**Glycine max LOC100783973 (Eukaryotic translation initiation factor 3 subunit J) [I1L3W4]**

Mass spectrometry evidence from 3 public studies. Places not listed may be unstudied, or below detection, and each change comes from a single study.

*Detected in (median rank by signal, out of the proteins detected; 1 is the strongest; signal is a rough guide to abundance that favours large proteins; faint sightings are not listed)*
* root [no. 1400 of 5500 (1 study)]
* radicle [no. 1000 of 3100 (1 study)]
* leaf [no. 2700 of 7200 (1 study)]